## PCID2 PCI domain-containing protein 2 in Homo sapiens [Q5JVF3] (entries 1 to 288 of 576)

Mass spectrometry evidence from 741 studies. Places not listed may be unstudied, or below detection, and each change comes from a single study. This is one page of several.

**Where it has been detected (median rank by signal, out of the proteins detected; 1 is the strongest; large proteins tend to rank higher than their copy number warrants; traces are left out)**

QBI-293 cells	rank 910 of 7000 (1 study)
MDA-MB-231-LM2 cells	rank 1100 of 5600 (1 study)
D283 Med cells	rank 1400 of 9600 (1 study)
NCI-H1568 cells	rank 1300 of 7200 (1 study)
HaCaT cells (Homo sapiens with Human alphaherpesvirus 1)	rank 1200 of 5800 (1 study)
U1 cells (Homo sapiens with Human immunodeficiency virus 1)	rank 1300 of 6400 (1 study)
mesangial cells	rank 1300 of 6800 (1 study)
T2 cells	rank 1100 of 4700 (1 study)
HL-60 cells	rank 1300 of 5700 (3 studies, 710 to 2700)
NBL-S cells	rank 1100 of 3900 (1 study)
TEX cells	rank 1400 of 6800 (1 study)
ovarian clear cell carcinoma cells	rank 1400 of 6100 (1 study)
GSC456 glioblastoma stem cells	rank 1500 of 7000 (1 study)
cytotrophoblast progenitor cells	rank 980 of 2900 (1 study)
SCaBER cells	rank 1300 of 5400 (1 study)
patient-derived tumoroids	rank 1500 of 6600 (1 study)
MM6 cells	rank 1400 of 5900 (1 study)
Huh7 cells (Homo sapiens with MERS coronavirus)	rank 1500 of 6900 (1 study)
OCI-Ly1 cells	rank 1700 of 7900 (1 study)
Mono-Mac-6 cells	rank 1500 of 6000 (1 study)
143B cells	rank 1300 of 4500 (1 study)
HPAC cells	rank 1500 of 6100 (1 study)
cervical squamous cell carcinoma cells	rank 1600 of 6300 (1 study)
THP-1 macrophages (Homo sapiens with Vaccinia virus)	rank 1700 of 7200 (1 study)
K029A cells	rank 1600 of 6600 (1 study)
SW480 cells	rank 1800 of 7900 (5 studies, 1700 to 2700)
PL-21 cells	rank 1500 of 5700 (1 study)
N/TERT-1 keratinocytes	rank 1700 of 6900 (1 study)
1321N1 cells	rank 2100 of 11000 (1 study)
SW1990 cells	rank 1800 of 7000 (1 study)
SNU-C5 cells (Homo sapiens with Escherichia coli)	rank 2000 of 9100 (1 study)
LS180 cells	rank 2200 of 11000 (1 study)
SW1463 cells	rank 2000 of 8600 (1 study)
osteosarcoma cells	rank 1800 of 7100 (1 study)
prostate tumor orthograft (Homo sapiens with Mus musculus)	rank 1200 of 3000 (1 study)
SW620 cells	rank 1800 of 6500 (5 studies, 1700 to 1900)
293T cells	rank 1900 of 7600 (1 study)
Jurkat cells	rank 1800 of 6500 (15 studies, middle half 1400 to 2100)
MFM223 and MDA-MB-231 cells	rank 1900 of 6900 (1 study)
trophectoderm-like cells	rank 2100 of 8600 (1 study)
293T cells (Homo sapiens with Severe acute respiratory syndrome coronavirus 2)	rank 2000 of 7600 (1 study)
embryonic stem cells	rank 1900 of 7200 (5 studies, 1700 to 2700)
NLF cells	rank 1400 of 3600 (1 study)
A-498 cells	rank 2000 of 7400 (1 study)
lentoid bodies	rank 2200 of 8700 (1 study)
SK-MEL-147 cells	rank 2100 of 8000 (1 study)
NB1 cells	rank 2200 of 8300 (2 studies, 2000 to 2300)
ML-2 cells	rank 1800 of 5800 (1 study)
ARPE-19 cells	rank 1900 of 6600 (2 studies, 1800 to 2100)
PLB-985 cells	rank 1800 of 5900 (1 study)
colorectal cancer organoids	rank 1900 of 6200 (3 studies, 1800 to 2400)
SEM cells	rank 2200 of 8100 (1 study)
SNU-C5 cells	rank 2200 of 8000 (1 study)
KG-1 cells	rank 1900 of 6000 (1 study)
HAP1 cells	rank 2100 of 7100 (11 studies, middle half 1700 to 3100)
induced pluripotent stem cells	rank 2100 of 7500 (14 studies, middle half 2000 to 2300)
A431 cells	rank 2200 of 7900 (3 studies, 2100 to 2500)
U937 cells	rank 1900 of 5800 (5 studies, 1300 to 2700)
double-positive cells	rank 1900 of 5800 (1 study)
iPSC-derived astrocytes (Homo sapiens with JC polyomavirus)	rank 2200 of 7600 (1 study)
neurons	rank 1900 of 5800 (1 study)
BLM cells	rank 2200 of 7700 (1 study)
OVCAR-8 cells	rank 2000 of 6000 (3 studies, 1100 to 3500)
Hep3B2.1-7 cells	rank 2000 of 6600 (1 study)
SUM159PT cells	rank 1900 of 5600 (5 studies, 820 to 4400)
fibroblasts (Homo sapiens with Murine respirovirus)	rank 2200 of 7300 (1 study)
iPSC-derived neuronal cells	rank 2200 of 7600 (1 study)
MCF7 and T47D cells	rank 2200 of 7400 (1 study)
KM12L4a cells	rank 1900 of 5600 (1 study)
differentiated neural progenitor cells	rank 2000 of 5900 (1 study)
A549-hACE2 cells	rank 2100 of 6700 (1 study)
HMy2.C1R cells	rank 2300 of 7700 (1 study)
A549-hACE2 cells (Homo sapiens with Severe acute respiratory syndrome coronavirus 2)	rank 2200 of 6700 (1 study)
BE(2)-C cells	rank 1900 of 5400 (2 studies, 1700 to 2200)
U2OS cells	rank 1900 of 5400 (17 studies, middle half 1700 to 2400)
MOLM-13 cells	rank 1800 of 4800 (4 studies, 1100 to 2600)
A549 cells (Homo sapiens with Severe acute respiratory syndrome coronavirus 2)	rank 1900 of 5200 (2 studies, 1800 to 2000)
giant cell tumor of bone cells	rank 2200 of 7000 (1 study)
T24 cells	rank 2000 of 5700 (3 studies, 1500 to 3500)
pluripotent stem cells	rank 2000 of 5600 (1 study)
Huh7 cells (Homo sapiens with Severe acute respiratory syndrome coronavirus 2)	rank 2300 of 7600 (1 study)
osteoblasts	rank 2200 of 7100 (1 study)
melanoma cells	rank 2300 of 7400 (1 study)
H460 cells	rank 2200 of 6500 (1 study)
RKO cells	rank 2100 of 6500 (6 studies, 1200 to 3500)
LM2 cells	rank 2300 of 7400 (1 study)
CD4+ CAR-T cells	rank 1900 of 5100 (1 study)
iPSC-derived neural cells	rank 2500 of 8300 (1 study)
MRC-5 cells (Homo sapiens with Simian adenovirus Y25 with Severe acute respiratory syndrome coronavirus 2)	rank 2100 of 5900 (1 study)
OCI-AML3 cells	rank 1800 of 4300 (3 studies, 1600 to 2600)
PSN1 cells	rank 2600 of 8900 (1 study)
A375 cells	rank 2100 of 6100 (11 studies, middle half 1900 to 2300)
MKN cells	rank 1300 of 2200 (1 study)
NB4 cells	rank 2100 of 6000 (1 study)
SIG-M5 cells	rank 2100 of 5800 (1 study)
A375R cells	rank 2000 of 5600 (1 study)
MEL202 R625G-DEG cells	rank 2400 of 7900 (1 study)
nasal mucosa	rank 1700 of 4000 (1 study)
MRC-5 cells	rank 2100 of 5900 (1 study)
testis	rank 2100 of 5700 (1 study)
NALM-6 cells	rank 2500 of 8100 (1 study)
LM3 cells	rank 2000 of 5300 (1 study)
H1792 cells	rank 1500 of 2900 (1 study)
embryoid bodies	rank 2400 of 7200 (1 study)
bone marrow mesenchymal stem cells	rank 2300 of 7100 (1 study)
MEG-01 cells	rank 2400 of 7300 (2 studies, 2300 to 2400)
HaCaT cells	rank 2500 of 8400 (3 studies, 1100 to 3600)
Ishikawa cells	rank 2000 of 5400 (2 studies, 1700 to 2400)
Huh7 cells (Homo sapiens with SARS coronavirus)	rank 2200 of 6500 (1 study)
HEL92.1.7 cells	rank 2100 of 5800 (1 study)
Panc 10.05 cells	rank 2100 of 5500 (1 study)
A549 cells (Homo sapiens with Influenza A virus)	rank 2600 of 8600 (3 studies, 1500 to 2700)
A549 cells (Homo sapiens with Human adenovirus C serotype 5)	rank 2100 of 5600 (1 study)
SNU-423 cells	rank 2300 of 6600 (1 study)
HEK293 cells	rank 2400 of 7000 (33 studies, middle half 1800 to 3000)
glioblastoma cells	rank 2600 of 8700 (2 studies, 1300 to 4000)
ME-1 cells	rank 2100 of 5800 (1 study)
Kasumi-1 cells	rank 1900 of 4500 (3 studies, 1700 to 2300)
IMR-90 cells	rank 2400 of 7500 (1 study)
hematopoietic stem cells	rank 1700 of 3500 (1 study)
LS1034 cells	rank 2500 of 7900 (1 study)
AsPC-1 cells	rank 2100 of 5300 (2 studies, 1600 to 2500)
KM12C cells	rank 2300 of 6800 (1 study)
pleura	rank 2100 of 5500 (1 study)
THP-1 cells	rank 2200 of 6000 (11 studies, middle half 2100 to 2400)
T-REx-293 cells	rank 2400 of 7100 (2 studies, 2000 to 2900)
TIG-3 cells	rank 2400 of 6700 (1 study)
GAMG cells	rank 2400 of 7000 (2 studies, 2000 to 2800)
HT-29 cells	rank 2400 of 7100 (6 studies, 1800 to 3000)
HFFF-TERT fibroblasts	rank 2400 of 6900 (2 studies, 2200 to 2600)
HEK293 Flp-In cells	rank 2700 of 8400 (1 study)
HCT116 cells	rank 2200 of 5600 (30 studies, middle half 1900 to 2500)
A2780 cells	rank 2500 of 7300 (3 studies, 2400 to 3500)
OVCAR-3 cells	rank 2700 of 8700 (2 studies, 2600 to 2900)
WM239A cells	rank 2500 of 7200 (1 study)
SK-BR-3 cells	rank 2200 of 5700 (2 studies, 480 to 3900)
HFFF-TERT fibroblasts (Homo sapiens with Vaccinia virus)	rank 2400 of 6900 (2 studies, 2200 to 2700)
lymphoma cell lines	rank 2800 of 9100 (1 study)
MV4-11 cells	rank 2400 of 6300 (6 studies, 770 to 3000)
AML blasts	rank 2200 of 5800 (2 studies, 2000 to 2500)
BxPC-3 cells	rank 1700 of 3400 (2 studies)
OPM-2 cells	rank 2700 of 8100 (1 study)
MDA-MB-435 cells	rank 1300 of 2000 (1 study)
glioma stem cells	rank 2800 of 8500 (2 studies, 2600 to 2900)
NT2-D1 cells	rank 2100 of 4800 (1 study)
MOLT-4 cells	rank 2200 of 5600 (2 studies, 2200 to 2300)
MM.1S cells	rank 2400 of 6400 (6 studies, 1800 to 3200)
peripheral blood leukocytes	rank 1900 of 4100 (1 study)
NCI-H660 cells	rank 2900 of 9500 (1 study)
SH-SY5Y cells	rank 2600 of 7500 (11 studies, middle half 2200 to 2900)
SiHa cells (Homo sapiens with Human papillomavirus type 16)	rank 1900 of 3900 (1 study)
cardiac endothelial cells	rank 2800 of 8400 (1 study)
neural stem cells	rank 2800 of 8400 (2 studies, 2500 to 3100)
brain endothelial cells	rank 2800 of 8500 (1 study)
OCI-AML2 cells	rank 2200 of 5200 (2 studies, 2000 to 2400)
aortic endothelial cells	rank 2800 of 8600 (1 study)
MUTZ-3 cells	rank 2000 of 4200 (1 study)
UM-UC-3 cells	rank 2000 of 4100 (2 studies, 1900 to 2000)
tumor pericytes	rank 2300 of 5600 (1 study)
Merkel cell carcinoma xenograft tumor (Homo sapiens with Mus musculus)	rank 3200 of 11000 (1 study)
A673 cells	rank 2400 of 5900 (2 studies, 1700 to 3000)
HT-1080 cells	rank 2200 of 5000 (5 studies, 1200 to 2700)
peripheral blood leukemia cells	rank 2300 of 5600 (3 studies)
KBM-7 cells	rank 2700 of 7500 (1 study)
MIA PaCa-2 cells	rank 2400 of 6100 (9 studies, middle half 2100 to 2700)
JJN-3 cells	rank 2800 of 8400 (1 study)
HEK293T cells	rank 2500 of 6700 (24 studies, middle half 1800 to 3200)
RPE1 cells	rank 2100 of 4600 (3 studies, 2000 to 2400)
neural progenitor cells	rank 2600 of 7300 (3 studies, 1700 to 3300)
SaOS-2 cells	rank 2600 of 7000 (1 study)
HCT-15 cells	rank 2300 of 5400 (1 study)
foreskin fibroblasts	rank 2600 of 7200 (1 study)
HLE-B3 cells	rank 2100 of 4600 (1 study)
RD cells	rank 2700 of 7700 (2 studies, 2600 to 2900)
Flp-In T-REx 293 cells	rank 2800 of 8300 (1 study)
UT-7 cells	rank 2400 of 5900 (1 study)
hTERT RPE-1 cells	rank 2600 of 7100 (3 studies, 2500 to 2900)
KM12SM cells	rank 2600 of 6700 (1 study)
iPSC-derived retinal pigment epithelium	rank 2700 of 7600 (1 study)
lung endothelial cells	rank 2900 of 8500 (1 study)
iPSC-derived cardiac cells	rank 2600 of 6800 (1 study)
Hs 578T cells	rank 2400 of 5800 (1 study)
A549 cells (Homo sapiens with Simian adenovirus Y25 with Severe acute respiratory syndrome coronavirus 2)	rank 2500 of 6400 (1 study)
kidney endothelial cells	rank 2900 of 8500 (1 study)
MKL-1 cells (Homo sapiens with Merkel cell polyomavirus)	rank 2000 of 3900 (1 study)
imBMEP-A cells	rank 1900 of 3500 (1 study)
iPS cells	rank 2000 of 3800 (4 studies, 1600 to 2500)
Capan-2 cells	rank 2200 of 4900 (1 study)
A549-ACE2 cells (Homo sapiens with Severe acute respiratory syndrome-related coronavirus)	rank 2400 of 5700 (1 study)
U-87 MG cells	rank 2300 of 5200 (4 studies, 1400 to 3500)
RS4;11 cells	rank 2500 of 5800 (1 study)
PEO1 cells	rank 2600 of 6300 (1 study)
KG-1a cells	rank 2500 of 6000 (1 study)
Mast97 cells	rank 3000 of 8700 (1 study)
blood outgrowth endothelial cells	rank 3000 of 8300 (1 study)
KARPAS-45 cells	rank 1900 of 3400 (1 study)
OE19 cells	rank 1900 of 3200 (1 study)
renal proximal tubular epithelial cells	rank 2800 of 7500 (1 study)
peripheral blood AML blasts	rank 2400 of 5500 (1 study)
cancer-associated fibroblasts	rank 2700 of 6700 (2 studies, 2400 to 3000)
MDA-MB-231 cells	rank 2600 of 6400 (14 studies, middle half 2200 to 3000)
urothelial cells	rank 2900 of 7500 (1 study)
OECM-1 cells	rank 2700 of 6700 (1 study)
gastric cancer cell lines	rank 2900 of 7500 (1 study)
CD4+ T cells	rank 2900 of 7700 (2 studies, 2000 to 3900)
T-ALL cells	rank 2300 of 4800 (2 studies, 1100 to 3500)
urothelial cells (Homo sapiens with BK polyomavirus)	rank 2900 of 7500 (1 study)
cultured cancer cells	rank 3000 of 8300 (1 study)
K562 cells	rank 2600 of 6200 (18 studies, middle half 2000 to 3000)
SK-HEP-1 cells	rank 2000 of 3600 (1 study)
TT cells	rank 3000 of 8100 (1 study)
SKM-1 cells	rank 2600 of 6000 (1 study)
renal proximal tubular epithelial cells (Homo sapiens with BK polyomavirus)	rank 2900 of 7500 (1 study)
kidney tubular epithelial cells	rank 3200 of 9200 (1 study)
LP-1 cells	rank 3000 of 8100 (1 study)
cerebral organoids	rank 2800 of 7200 (4 studies, 2600 to 4000)
OCI-AML5 cells	rank 2600 of 5900 (1 study)
CD4+CCR6+ T cells	rank 2400 of 5000 (1 study)
iPSC-derived midbrain dopaminergic neurons	rank 2800 of 6800 (2 studies, 2600 to 3000)
HepG2 cells	rank 2700 of 6400 (16 studies, middle half 2400 to 3200)
NCI-H1975 cells	rank 3000 of 7900 (1 study)
GP2d cells	rank 2700 of 6200 (1 study)
MCF-7 cells	rank 2700 of 6400 (21 studies, middle half 2400 to 3000)
liver endothelial cells	rank 3100 of 8400 (1 study)
U251 cells	rank 2800 of 6600 (2 studies, 2300 to 3200)
1BR3-hTERT cells	rank 2900 of 7400 (1 study)
Huh7 cells	rank 2900 of 7500 (8 studies, middle half 2700 to 3300)
fibroblasts	rank 2800 of 7000 (4 studies, 2200 to 3600)
BT-549 cells	rank 2800 of 7000 (3 studies, 2300 to 3100)
CCRF-CEM cells	rank 2000 of 3600 (1 study)
MDA-MB-468 cells	rank 2500 of 5600 (5 studies, 780 to 2600)
DLD-1 cells	rank 2300 of 4600 (7 studies, 1400 to 2900)
retinal pigment epithelium	rank 2900 of 7100 (1 study)
bladder cancer cell lines	rank 2400 of 4900 (1 study)
A549-ACE2 cells (Homo sapiens with Severe acute respiratory syndrome coronavirus 2)	rank 2700 of 6000 (2 studies, 2400 to 3000)
synovial membrane	rank 2900 of 7000 (1 study)
A549 cells	rank 2800 of 6700 (22 studies, middle half 2400 to 3600)
PEER cells	rank 2000 of 3400 (1 study)
Flp-In 293 cells	rank 3000 of 7700 (1 study)
SUP-T1 cells	rank 1800 of 2700 (2 studies, 1600 to 2000)
heart left ventricle	rank 2800 of 6800 (2 studies, 2500 to 3100)
endothelial colony forming cells	rank 3200 of 8300 (1 study)
Caco-2 cells (Homo sapiens with Severe acute respiratory syndrome coronavirus 2)	rank 2500 of 5100 (4 studies, 2000 to 2900)
ALL-SIL cells	rank 2000 of 3300 (1 study)
BJ-5ta cells	rank 2800 of 6400 (1 study)
lung	rank 3300 of 8800 (3 studies, 2900 to 3500)
LOUCY cells	rank 2100 of 3600 (1 study)
Calu-3 cells (Homo sapiens with Severe acute respiratory syndrome coronavirus 2)	rank 3000 of 7400 (3 studies, 2700 to 4400)
A549-ACE2 cells	rank 2700 of 6000 (2 studies, 2400 to 3000)
OV81.2 cells	rank 3000 of 7200 (1 study)
A549 cells (Homo sapiens with Influenza B virus)	rank 2500 of 5300 (1 study)
internal thoracic artery endothelial cells	rank 1900 of 3000 (1 study)
EOL-1 cells	rank 2700 of 5900 (1 study)
OKF6/TERT1 cells	rank 2200 of 4100 (1 study)
SK-OV-3 cells	rank 2400 of 4900 (2 studies, 1900 to 3000)
mesenchymal stem cells	rank 3000 of 7500 (1 study)
CD34+ bone marrow cells	rank 2200 of 4100 (1 study)
HPB-ALL cells	rank 2000 of 3200 (1 study)
MelJuSo cells	rank 2500 of 5000 (2 studies, 2400 to 2600)
MOLT-16 cells	rank 2000 of 3400 (1 study)
liver sinusoidal endothelial cells	rank 2900 of 6800 (1 study)
BT-20 cells	rank 3200 of 8100 (1 study)
Ewing sarcoma xenograft tumors (Homo sapiens with Mus musculus)	rank 2700 of 5600 (1 study)
OV231 cells	rank 3000 of 7200 (1 study)
LS174T cells	rank 2500 of 4700 (2 studies, 2400 to 2600)
skeletal muscle myotubes	rank 2000 of 3300 (1 study)
dermal microvascular endothelial cells	rank 2900 of 6500 (1 study)
THP-1 macrophages	rank 2700 of 5500 (4 studies, 1700 to 3400)
iPSC-derived midbrain progenitor cells	rank 2900 of 6700 (1 study)
Ramos cells	rank 2700 of 5500 (4 studies, 1700 to 2800)
C-28/I2 cells	rank 2200 of 3800 (1 study)
QH cells	rank 2100 of 3500 (1 study)
HUVEC	rank 3100 of 7500 (4 studies, 2500 to 3700)
SD-1 cells	rank 2700 of 5700 (1 study)
KYSE-270 cells	rank 3300 of 8300 (1 study)
KGN cells	rank 2300 of 4100 (1 study)
WaGa cells (Homo sapiens with Merkel cell polyomavirus)	rank 2400 of 4200 (1 study)
organotypic epidermis	rank 3000 of 6700 (1 study)
Tig120 fibroblasts	rank 2200 of 3500 (1 study)
LX-2 cells	rank 3100 of 7300 (2 studies, 2800 to 3500)
synovial fibroblasts	rank 2800 of 6000 (1 study)
colon cancer cells	rank 2900 of 6100 (1 study)
HD-MB03 cells	rank 2400 of 4300 (2 studies)
P12-ICHIKAWA cells	rank 2100 of 3300 (1 study)
SU.86.86 cells	rank 3300 of 7900 (1 study)
bone marrow plasma cells	rank 2800 of 5900 (1 study)
AML cells	rank 2800 of 5800 (4 studies, 1500 to 3400)
H9 embryonic stem cells	rank 2500 of 4600 (1 study)